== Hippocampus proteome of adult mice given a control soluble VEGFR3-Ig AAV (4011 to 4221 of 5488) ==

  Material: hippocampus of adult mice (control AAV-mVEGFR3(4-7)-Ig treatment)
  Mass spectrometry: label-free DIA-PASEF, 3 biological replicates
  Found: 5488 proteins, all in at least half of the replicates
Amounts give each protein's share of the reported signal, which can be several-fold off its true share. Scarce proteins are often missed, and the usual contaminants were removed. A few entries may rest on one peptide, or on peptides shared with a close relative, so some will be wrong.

  Zc3h15 Zinc finger CCCH domain-containing protein 15  25 ppm
  Sema4b Semaphorin-4B  25 ppm
  Arpc1b Actin-related protein 2/3 complex subunit 1B  25 ppm
  Cdc42se2 CDC42 small effector protein 2  25 ppm
  Bicd1 Protein bicaudal D homolog 1  25 ppm
  Vac14 Protein VAC14 homolog  25 ppm
  Rwdd1 RWD domain-containing protein 1  25 ppm
  Pzp Pregnancy zone protein  25 ppm
  Grp Gastrin-releasing peptide  25 ppm
  Serpina3k Serine protease inhibitor A3K  25 ppm
  Smarca4/Smarca2 SWI/SNF-related matrix-associated actin-dependent regulator of chromatin subfamily A member 4  25 ppm
  Phldb1 Pleckstrin homology-like domain family B member 1  25 ppm
  Lynx1 Ly-6/neurotoxin-like protein 1  25 ppm
  Zc3h11a Zinc finger CCCH domain-containing protein 11A  25 ppm
  Rhoc Rho-related GTP-binding protein RhoC  25 ppm
  Tbrg4 FAST kinase domain-containing protein 4  25 ppm
  Lrch1 Leucine-rich repeat and calponin homology domain-containing protein 1  25 ppm
  Plscr3 Phospholipid scramblase 3  25 ppm
  Mib1 E3 ubiquitin-protein ligase MIB1  25 ppm
  Ctnnbip1 Beta-catenin-interacting protein 1  25 ppm
  Nucks1 Nuclear ubiquitous casein and cyclin-dependent kinase substrate 1  24 ppm
  Scrib Protein scribble homolog  24 ppm
  Ptbp1 Polypyrimidine tract-binding protein 1  24 ppm
  Smc3 Structural maintenance of chromosomes protein 3  24 ppm
  Rpl29 Large ribosomal subunit protein eL29  24 ppm
  Pih1d1 PIH1 domain-containing protein 1  24 ppm
  Arfip1 Arfaptin-1  24 ppm
  Jup Junction plakoglobin  24 ppm
  Psme2 Proteasome activator complex subunit 2  24 ppm
  Mterf2 Transcription termination factor 2, mitochondrial  24 ppm
  Acox3 Peroxisomal acyl-coenzyme A oxidase 3  24 ppm
  Mtpap Poly(A) RNA polymerase, mitochondrial  24 ppm
  Ap1s2 AP-1 complex subunit sigma-2  24 ppm
  Pbxip1 Pre-B-cell leukemia transcription factor-interacting protein 1  24 ppm
  Sirt3 NAD-dependent protein deacetylase sirtuin-3  24 ppm
  Sike1 Suppressor of IKBKE 1  24 ppm
  Bacc1 BPTF-associated chromatin complex component 1  24 ppm
  Abi3 ABI gene family member 3  24 ppm
  Abhd17c Alpha/beta hydrolase domain-containing protein 17C  24 ppm
  Gspt2 Eukaryotic peptide chain release factor GTP-binding subunit ERF3B  24 ppm
  Mia3 Transport and Golgi organization protein 1 homolog  24 ppm
  Stmn3 Stathmin-3  24 ppm
  Cp Ceruloplasmin  24 ppm
  Alpl Alkaline phosphatase, tissue-nonspecific isozyme  24 ppm
  Afg1l AFG1-like ATPase  24 ppm
  Nfic/Nfix/Nfib/… Nuclear factor 1 C-type  24 ppm
  Arfgef1 Brefeldin A-inhibited guanine nucleotide-exchange protein 1  24 ppm
  Rnf114 E3 ubiquitin-protein ligase RNF114  24 ppm
  Naa25 N-alpha-acetyltransferase 25, NatB auxiliary subunit  24 ppm
  Osgep tRNA N6-adenosine threonylcarbamoyltransferase  24 ppm
  Uevld Ubiquitin-conjugating enzyme E2 variant 3  24 ppm
  Nova1 RNA-binding protein Nova-1  24 ppm
  Lyrm4 LYR motif-containing protein 4  24 ppm
  Ythdf1 YTH domain-containing family protein 1  24 ppm
  Esyt1 Extended synaptotagmin-1  24 ppm
  Cntn4 Contactin-4  24 ppm
  Sntb1 Beta-1-syntrophin  24 ppm
  Cntfr Ciliary neurotrophic factor receptor subunit alpha  24 ppm
  Mertk Tyrosine-protein kinase Mer  24 ppm
  Mvp Major vault protein  24 ppm
  Mars2 Methionine--tRNA ligase, mitochondrial  24 ppm
  Bsdc1 BSD domain-containing protein 1  24 ppm
  Pde12 2',5'-phosphodiesterase 12  24 ppm
  Ephb2 Ephrin type-B receptor 2  24 ppm
  Slc7a8 Large neutral amino acids transporter small subunit 2  24 ppm
  Rnf41 E3 ubiquitin-protein ligase NRDP1  24 ppm
  Kcna6 Potassium voltage-gated channel subfamily A member 6  24 ppm
  Sephs2 Selenide, water dikinase 2  24 ppm
  Wars2 Tryptophan--tRNA ligase, mitochondrial  24 ppm
  Lmbrd2 G-protein coupled receptor-associated protein LMBRD2  24 ppm
  Iqcb1 IQ calmodulin-binding motif-containing protein 1  24 ppm
  Tmem94 Transmembrane protein 94  24 ppm
  Pir Pirin  24 ppm
  Ca7 Carbonic anhydrase 7  24 ppm
  Osbpl2 Oxysterol-binding protein-related protein 2  24 ppm
  Cyp2d26 Cytochrome P450 2D26  24 ppm
  Pgbd5 PiggyBac transposable element-derived protein 5  24 ppm
  Thoc3 THO complex subunit 3  24 ppm
  Ctif CBP80/20-dependent translation initiation factor  24 ppm
  Nubp2 Cytosolic Fe-S cluster assembly factor NUBP2  24 ppm
  Dhx36 ATP-dependent DNA/RNA helicase DHX36  24 ppm
  Tmem214 Transmembrane protein 214  24 ppm
  Ago2 Protein argonaute-2  24 ppm
  Cpne5 Copine-5  24 ppm
  Smpdl3a Cyclic GMP-AMP phosphodiesterase SMPDL3A  24 ppm
  Tmcc2 Transmembrane and coiled-coil domains protein 2  24 ppm
  Trip4 Activating signal cointegrator 1  24 ppm
  Rab17 Ras-related protein Rab-17  24 ppm
  Mmp17 Matrix metalloproteinase-17  24 ppm
  Vps18 Vacuolar protein sorting-associated protein 18 homolog  24 ppm
  Gba1 Lysosomal acid glucosylceramidase  24 ppm
  Kif3c Kinesin-like protein KIF3C  23 ppm
  Stmn2 Stathmin-2  23 ppm
  Pmch Pro-MCH  23 ppm
  Tkfc Triokinase/FMN cyclase  23 ppm
  Isoc2b Isochorismatase domain-containing protein 2B  23 ppm
  Ralgapb Ral GTPase-activating protein subunit beta  23 ppm
  Tmem106b Transmembrane protein 106B  23 ppm
  Polr2i DNA-directed RNA polymerase II subunit RPB9  23 ppm
  Sparc SPARC  23 ppm
  Pcsk2 Neuroendocrine convertase 2  23 ppm
  Myl6b Myosin light chain 6B  23 ppm
  Mzt2 Mitotic-spindle organizing protein 2  23 ppm
  Hivep2 Transcription factor HIVEP2  23 ppm
  Wdr11 WD repeat-containing protein 11  23 ppm
  S1pr1 Sphingosine 1-phosphate receptor 1  23 ppm
  Cdkn2aip CDKN2A-interacting protein  23 ppm
  Xrcc5 X-ray repair cross-complementing protein 5  23 ppm
  Napepld N-acyl-phosphatidylethanolamine-hydrolyzing phospholipase D  23 ppm
  Slc24a2 Sodium/potassium/calcium exchanger 2  23 ppm
  Kcna10/Kcna1/Kcna3/… Potassium voltage-gated channel subfamily A member 10  23 ppm
  Yjefn3 YjeF N-terminal domain-containing protein 3  23 ppm
  Nubpl Iron-sulfur cluster transfer protein NUBPL  23 ppm
  Cdc16 Cell division cycle protein 16 homolog  23 ppm
  Dhfr Dihydrofolate reductase  23 ppm
  Casq2 Calsequestrin-2  23 ppm
  Iqgap1 Ras GTPase-activating-like protein IQGAP1  23 ppm
  Dync2h1 Cytoplasmic dynein 2 heavy chain 1  23 ppm
  Eif4e2 Eukaryotic translation initiation factor 4E type 2  23 ppm
  Map2k7 Dual specificity mitogen-activated protein kinase kinase 7  23 ppm
  Cast Calpastatin  23 ppm
  Stk11 Serine/threonine-protein kinase STK11  23 ppm
  Thg1l Probable tRNA(His) guanylyltransferase  23 ppm
  Lamb1 Laminin subunit beta-1  23 ppm
  Mb21d2 Nucleotidyltransferase MB21D2  23 ppm
  Rnf2 E3 ubiquitin-protein ligase RING2  23 ppm
  Ptpn6 Tyrosine-protein phosphatase non-receptor type 6  23 ppm
  Vma22 Vacuolar ATPase assembly protein VMA22  23 ppm
  Adpgk ADP-dependent glucokinase  23 ppm
  Gnal Guanine nucleotide-binding protein G(olf) subunit alpha  23 ppm
  Epha5 Ephrin type-A receptor 5  23 ppm
  Pten Phosphatidylinositol 3,4,5-trisphosphate 3-phosphatase and dual-specificity protein phosphatase PTEN  23 ppm
  Snx17 Sorting nexin-17  23 ppm
  Tmod3 Tropomodulin-3  23 ppm
  Eef1akmt2 EEF1A lysine methyltransferase 2  23 ppm
  Atp2c1 Calcium-transporting ATPase type 2C member 1  23 ppm
  Frmd8 FERM domain-containing protein 8  23 ppm
  Prph Peripherin  23 ppm
  Gale UDP-glucose 4-epimerase  23 ppm
  Chmp2a Charged multivesicular body protein 2a  23 ppm
  Sacs Sacsin  23 ppm
  Enpp2 Autotaxin  23 ppm
  Smc1a Structural maintenance of chromosomes protein 1A  23 ppm
  Uap1 UDP-N-acetylhexosamine pyrophosphorylase  23 ppm
  Naprt Nicotinate phosphoribosyltransferase  23 ppm
  Slit1 Slit homolog 1 protein  23 ppm
  Selenof Selenoprotein F  23 ppm
  Apbb1ip Amyloid beta A4 precursor protein-binding family B member 1-interacting protein  23 ppm
  Sec11c Signal peptidase complex catalytic subunit SEC11C  23 ppm
  Bmpr2 Bone morphogenetic protein receptor type-2  23 ppm
  Nup50 Nuclear pore complex protein Nup50  23 ppm
  Hdac4 Histone deacetylase 4  23 ppm
  Mrpl14 Large ribosomal subunit protein uL14m  23 ppm
  Gab1 GRB2-associated-binding protein 1  23 ppm
  Os9 Protein OS-9  22 ppm
  Gcc1 GRIP and coiled-coil domain-containing protein 1  22 ppm
  IntS13 Integrator complex subunit 13  22 ppm
  Lzts3 Leucine zipper putative tumor suppressor 3  22 ppm
  Mtrf1l Peptide chain release factor 1-like, mitochondrial  22 ppm
  Prelp Prolargin  22 ppm
  Fip1l1 Pre-mRNA 3'-end-processing factor FIP1  22 ppm
  Ppil2 RING-type E3 ubiquitin-protein ligase PPIL2  22 ppm
  Acbd5 Acyl-CoA-binding domain-containing protein 5  22 ppm
  Aldh3b1 Aldehyde dehydrogenase family 3 member B1  22 ppm
  Smdt1 Essential MCU regulator, mitochondrial  22 ppm
  Prorsd1 Prolyl-tRNA synthetase associated domain-containing protein 1  22 ppm
  H2ac21/H2ac20/Hist2h2aa1 Histone H2A type 2-B  22 ppm
  Ttbk1 Tau-tubulin kinase 1  22 ppm
  Tnpo1 Transportin-1  22 ppm
  Mrpl18 Large ribosomal subunit protein uL18m  22 ppm
  Tbc1d15 TBC1 domain family member 15  22 ppm
  Gpx7 Glutathione peroxidase 7  22 ppm
  Noct Nocturnin  22 ppm
  Tdrd3 Tudor domain-containing protein 3  22 ppm
  Pcif1 mRNA (2'-O-methyladenosine-N(6)-)-methyltransferase  22 ppm
  Amt Aminomethyltransferase, mitochondrial  22 ppm
  Arl6ip1 ADP-ribosylation factor-like protein 6-interacting protein 1  22 ppm
  Lrrtm4 Leucine-rich repeat transmembrane neuronal protein 4  22 ppm
  Vps35l VPS35 endosomal protein-sorting factor-like  22 ppm
  Actl6a Actin-like protein 6A  22 ppm
  Etnppl Ethanolamine-phosphate phospho-lyase  22 ppm
  Kif21b Kinesin-like protein KIF21B  22 ppm
  Ralyl RNA-binding Raly-like protein  22 ppm
  Stambpl1 AMSH-like protease  22 ppm
  Ngly1 Peptide-N(4)-(N-acetyl-beta-glucosaminyl)asparagine amidase  22 ppm
  Kcnab1 Voltage-gated potassium channel subunit beta-1  22 ppm
  Gipc2 PDZ domain-containing protein GIPC2  22 ppm
  Derl1 Derlin-1  22 ppm
  Maip1 m-AAA protease-interacting protein 1, mitochondrial  22 ppm
  Tspyl4 Testis-specific Y-encoded-like protein 4  22 ppm
  Ipcef1 Interactor protein for cytohesin exchange factors 1  22 ppm
  Cd82 CD82 antigen  22 ppm
  Emc3 ER membrane protein complex subunit 3  22 ppm
  Abhd4 (Lyso)-N-acylphosphatidylethanolamine lipase  22 ppm
  Lims2/Lims1 LIM and senescent cell antigen-like-containing domain protein 2  22 ppm
  Mios GATOR2 complex protein MIOS  22 ppm
  Syt5 Synaptotagmin-5  22 ppm
  Ganc Neutral alpha-glucosidase C  22 ppm
  Slitrk5 SLIT and NTRK-like protein 5  22 ppm
  Pin4 Peptidyl-prolyl cis-trans isomerase NIMA-interacting 4  22 ppm
  Hnmt Histamine N-methyltransferase  22 ppm
  Mybbp1a Myb-binding protein 1A  22 ppm
  Sf3b5 Splicing factor 3B subunit 5  22 ppm
  Atrx Transcriptional regulator ATRX  22 ppm
  Golt1b Vesicle transport protein GOT1B  22 ppm
  Cyth2 Cytohesin-2  22 ppm
  Stx8 Syntaxin-8  22 ppm
  Fgd4 FYVE, RhoGEF and PH domain-containing protein 4  22 ppm
  Serac1 Protein SERAC1  22 ppm
  Panx2 Pannexin-2  22 ppm
  Ttyh2 Protein tweety homolog 2  22 ppm